== Vitis vinifera VIT_03s0038g03220 LysM domain-containing protein [F6I0V8] ==

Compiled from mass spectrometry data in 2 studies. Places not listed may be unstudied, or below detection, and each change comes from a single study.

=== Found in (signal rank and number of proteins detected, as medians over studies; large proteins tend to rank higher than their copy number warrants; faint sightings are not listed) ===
* leaf (Vitis vinifera with Grapevine red blotch virus); rank 1400 of 3000 (1 study)
* leaf petiole; rank 1700 of 3900 (1 study)
* leaf petiole (Vitis vinifera with Grapevine red blotch virus); rank 1800 of 4000 (1 study)
* leaf; rank 1800 of 2900 (1 study)

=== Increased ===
* post-veraison vs pre-veraison, in berry mesocarp of Niagara Rosada grapevine: 1.6x (n=3)
* post-veraison vs veraison, in berry mesocarp of Niagara Rosada grapevine: 1.6x (n=3)